## Thioredoxin domain-containing protein 15 (Txndc15), Mus musculus

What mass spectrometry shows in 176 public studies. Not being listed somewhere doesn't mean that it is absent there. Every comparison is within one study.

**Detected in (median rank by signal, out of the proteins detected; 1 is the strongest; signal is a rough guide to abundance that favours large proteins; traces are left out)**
  spinal cord stem cell cultures | #1800 of 7700 (1 study)
  primary hepatocytes | #1600 of 4900 (2 studies, 1300 to 1800)
  immortalized bone marrow-derived macrophages | #1900 of 5100 (1 study)
  hepatocytes | #2200 of 6600 (3 studies, 450 to 3600)
  MIN6 cells | #2600 of 8300 (1 study)
  hepatoma cells | #2700 of 8600 (1 study)
  Neuro-2a cells | #2400 of 6900 (3 studies)
  podocytes | #2500 of 7400 (1 study)
  GT1-7 cells | #2000 of 4200 (1 study)
  forebrain excitatory neurons | #2200 of 4700 (1 study)
  liver | #2500 of 5600 (48 studies, middle half 2300 to 3100)
  cortex | #2800 of 6700 (1 study)
  mast cells | #2800 of 6600 (1 study)
  MutuDC cells | #2800 of 6400 (1 study)
  gonadal adipose tissue | #2800 of 6400 (1 study)
  embryonic cerebral cortex | #2800 of 6200 (2 studies, 2400 to 3300)
  neural progenitor cells | #2900 of 6300 (1 study)
  cortical neurons | #3000 of 6900 (3 studies, 2800 to 4200)
  skeletal muscle | #3200 of 7500 (2 studies, 2000 to 4400)
  hippocampal neurons | #3500 of 8000 (1 study)
  pancreatic epithelial cells | #2900 of 5400 (1 study)
  gonadal white adipocytes | #3500 of 7600 (1 study)
  colon | #3900 of 9400 (2 studies, 2200 to 5600)
  epididymal white adipose tissue | #3300 of 6700 (2 studies, 2900 to 3800)
  testis | #4100 of 9600 (2 studies, 2800 to 5400)
  pancreatic cancer cells | #3500 of 7100 (1 study)
  embryonic stem cells | #3200 of 5900 (4 studies, 2100 to 5000)
  adipose tissue | #3400 of 6500 (1 study)
  right ventricle | #3000 of 4900 (1 study)
  embryonic fibroblasts | #3500 of 6900 (11 studies, middle half 3000 to 4100)
  NSC-34 cells | #3400 of 6300 (1 study)
  pancreatic islets | #3700 of 7200 (4 studies, 3300 to 4900)
  brain endothelial cells | #3300 of 5800 (2 studies, 3000 to 3700)
  intestine | #3900 of 7800 (2 studies, 3500 to 4400)
  MII oocytes | #3200 of 5200 (2 studies, 3100 to 3400)
  kidney tubules | #3500 of 6100 (2 studies, 3300 to 3800)
  small intestine | #3300 of 5200 (1 study)
  J774A.1 cells | #3500 of 5900 (1 study)
  astrocytes | #3800 of 6800 (2 studies, 3400 to 4300)
  hematopoietic progenitor cells | #3800 of 6600 (1 study)
  liver-recruited macrophages | #3200 of 4600 (1 study)
  cultured microglia | #3900 of 7000 (1 study)
  left ventricle | #3400 of 5100 (2 studies, 3200 to 3500)
  hippocampus | #3900 of 6800 (7 studies, 2200 to 4100)
  NIH-3T3 cells | #3800 of 6200 (2 studies, 3200 to 4400)
  cytotoxic T cells | #4000 of 6600 (1 study)
  hypothalamus | #4200 of 7100 (3 studies, 3900 to 5000)
  subcutaneous white adipose tissue | #3900 of 6100 (3 studies, 3000 to 4500)
  CD8+ T cells | #4200 of 6900 (4 studies, 3900 to 4500)
  retina | #4500 of 7700 (1 study)
  heart | #4000 of 6000 (5 studies, 3000 to 4100)
  cardiac outflow tract | #4100 of 6200 (1 study)
  ileum | #4100 of 6100 (1 study)
  brain | #4600 of 7700 (6 studies, 3700 to 6600)
  spleen | #4900 of 8800 (2 studies, 3900 to 5900)
  head | #4000 of 5800 (1 study)
  kidney | #4400 of 7100 (4 studies, 3200 to 7300)
  dorsal root ganglion | #5000 of 8800 (2 studies, 4300 to 5600)
  N9 microglia | #4200 of 6300 (1 study)
  BV-2 cells | #4200 of 6200 (3 studies, 4100 to 4900)
  IMG microglial cells | #4800 of 8100 (1 study)
  brown adipose tissue | #4600 of 7000 (2 studies, 3600 to 5500)
  cerebellum | #4600 of 6900 (3 studies, 3000 to 4900)
  Hepa 1-6 cells | #4800 of 7800 (1 study)
  stomach | #4700 of 7100 (1 study)
  anterior presomitic mesoderm | #4800 of 7500 (1 study)
  ovary | #5000 of 7900 (1 study)
  cerebral cortex | #4800 of 7100 (4 studies, 3800 to 5900)
  intestinal epithelial cells | #4800 of 7300 (1 study)
  blood progenitor cells | #5200 of 8300 (1 study)
  somites | #5000 of 7500 (1 study)
  ML-1 cells | #4800 of 7000 (1 study)
  glomeruli | #5800 of 9700 (1 study)
  large intestine | #5000 of 7300 (1 study)
  posterior presomitic mesoderm | #5000 of 7400 (1 study)
  lung | #5500 of 8800 (4 studies, 4700 to 5700)
  fibroblasts | #5300 of 7900 (1 study)
  thymus | #5400 of 8000 (1 study)
  subcutaneous adipose tissue | #5700 of 8700 (1 study)
  spinal cord macrophages | #5600 of 8400 (1 study)
  visceral adipose tissue | #5700 of 8700 (1 study)
  kidney glomerulus | #5800 of 8800 (1 study)

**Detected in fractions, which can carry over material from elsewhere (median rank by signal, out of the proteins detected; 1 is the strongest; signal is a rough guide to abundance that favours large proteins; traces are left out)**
  liver, nuclear extract | #1400 of 6500 (1 study)
  bone marrow, membranes | #2300 of 8500 (1 study)

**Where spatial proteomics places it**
  endoplasmic reticulum and golgi apparatus (UniProt gives cell projection and cilium membrane) | E14TG2a cells

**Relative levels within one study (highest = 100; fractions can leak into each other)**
  fractions of neural stem cells: nucleus 100, whole 87, cytosol 32
  fractions of 4T1 cells: motile vesicles 100, 2800 g pellet 48, blebbisomes 47, large extracellular vesicles 14, down to small extracellular vesicles 7

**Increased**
  LPS + IL-4 stimulation vs naive, in primary B cells from mouse lymph nodes, activated in culture: 8.7x (n=3)
  activated vs naive, in primary B cells from mouse lymph nodes: 2.2x (n=3)
  LPS and IL-4 (24 h) vs naive, in CD19+ B cells sorted from lymph nodes of adult C57BL/6 mice: 2.7x (n=3)
  anti-CD40 + IL-4 (40 h) vs naive, in B cells purified from lymph nodes of adult C57BL/6 mice: 2.1x (n=3)
  anti-IgM (40 h) vs naive, in B cells purified from lymph nodes of adult C57BL/6 mice: 2.3x (n=3)
  anti-IgM + anti-CD40 (40 h) vs naive, in B cells purified from lymph nodes of adult C57BL/6 mice: 2.4x (n=3)
  anti-IgM + anti-CD40 + IL-4 (40 h) vs naive, in B cells purified from lymph nodes of adult C57BL/6 mice: 2.4x (n=3)
  anti-IgM + IL-4 (40 h) vs naive, in B cells purified from lymph nodes of adult C57BL/6 mice: 2.2x (n=3)
  CD3/CD28 activation for 24 h vs non-stimulated, empty vector, in primary CD4+ T cells from mice transduced with an empty vector: 2.1x (n=4)
  CD3/CD28 activation for 48 h vs non-stimulated, empty vector, in primary CD4+ T cells from mice transduced with an empty vector: 2.9x (n=4)
  wild-type C. rodentium-attached cells (6 dpi) vs uninfected, in EpCAM+ colonic epithelial cells sorted from distal colon of C57BL/6 mice: 1.8x (n=3)
  CRM12 C. rodentium-attached cells (6 dpi) vs uninfected, in EpCAM+ colonic epithelial cells sorted from distal colon of C57BL/6 mice: 1.7x (n=3)
  CYLD-deficient vs wild-type, day 3 of reprogramming, in mouse embryonic fibroblasts and early iPSC colonies during reprogramming with Yamanaka factors: 2.7x (n=3)
  CYLD-deficient vs wild-type, day 4 of reprogramming, in mouse embryonic fibroblasts and early iPSC colonies during reprogramming with Yamanaka factors: 2.2x (n=3)
  48 h vs 0 h, in mouse embryonic stem cell-derived gastruloids: 1.8x (n=3)
  120 h vs 0 h, in mouse embryonic stem cell-derived gastruloids: 1.7x (n=3)
  0.3 µM remdesivir plus 6 µM ivermectin vs infected DMSO control, in mouse H2.35 liver epithelial cells: 7.3x (n=3)
  remdesivir plus ivermectin vs 0.3 µM remdesivir alone, both infected, in mouse H2.35 liver epithelial cells: 3.2x (n=3)
  LPS (24 h) vs untreated, in immortalized mouse macrophages (wild type): quantified only in WT LPS 24 h (n=3)
  wild-type Citrobacter rodentium infection vs uninfected, in intestinal epithelial cells isolated from the colon of mice: 1.5x (n=2)
  Foxn1 overexpression vs GFP control, both in hypoxia, in cultured mouse keratinocytes co-cultured with dermal fibroblasts: 1.5x
  NPLC0393 vs no NPLC0393, both with CCl4, in liver of male C57BL/6 mice: 1.7x (n=3)
  IL-4 vs untreated, in cultured primary mouse mast cells: 1.5x (n=4)
  IgE and IL-4 vs untreated, in cultured primary mouse mast cells: 1.9x (n=4)
  postnatal day 5 vs day 2, in oocytes isolated from mouse ovaries: 2.2x (n=6)
  postnatal day 15 vs day 10, in oocytes isolated from mouse ovaries: 2x (n=6)

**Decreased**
  4 weeks vs 1 week of age, in brain of C57BL/6J mice: 1.7x (n=9)
  day 3 vs day 0 of reprogramming, CYLD-deficient, in mouse embryonic fibroblasts and early iPSC colonies during reprogramming with Yamanaka factors: 1.6x (n=3)
  1.5 mM IMT (48 h) vs untreated control, in mouse embryonic fibroblasts: 1.5x (n=4)
  XO vs XX wild type, in female 1.8 XX mouse embryonic stem cells: 2.9x (n=6)
  medium from Atg7 knockout adipocytes vs medium from wild type adipocytes, both on high-fat diet, in medium conditioned for 24 h by gonadal white adipose tissue adipocytes from high-fat-diet-fed mice: 1.6x (n=4)
  CCl4 vs olive oil control, in liver of male C57BL/6 mice: 1.6x (n=3)
  hepatocyte Tsc1 knockout with RagA GTP vs wild type, in livers of adult female mice after 24 h fasting: 1.3x (n=4)
  liver-specific Lonp1 knockout vs wild type, in liver of mice: 1.8x (n=3)
  Neisseria OMVs (50 µg/mL, 24 h) vs PBS, in mouse macrophages in culture: 1.5x (n=3)
  4F mini-oocytes (day 21) vs in vivo fully grown oocytes, in oocyte-like cells (mini-oocytes) induced in culture from mouse embryonic stem cells vs fully grown oocytes collected from ovaries of mice: quantified only in In vivo oocytes (n=3)

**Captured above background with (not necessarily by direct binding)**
  TurboID pull-down vs general negative control, in TurboID streptavidin pull-downs from mouse embryonic fibroblast cells: 3.9x (n=5)

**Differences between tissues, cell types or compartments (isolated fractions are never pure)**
  MoVes vs small EVs, in extracellular vesicles from mouse 4T1 breast cancer cells: 17x higher (n=3)
  MoVes vs large EVs, in extracellular vesicles from mouse 4T1 breast cancer cells: 6.2x higher (n=3)
  kidney vs liver, ZT4, in Mus musculus nuclear extract: 3.1x lower (n=3)
  kidney vs liver, ZT7, in Mus musculus nuclear extract: 2.9x lower (n=3)
  kidney vs liver, ZT10, in Mus musculus nuclear extract: 2.3x lower (n=3)
  lung vs liver, ZT7, in Mus musculus nuclear extract: 3x lower (n=3)
  lung vs liver, ZT10, in Mus musculus nuclear extract: 3.1x lower (n=3)
  nucleus vs cytosol, in mouse neural stem cells: 2.8x higher (n=4)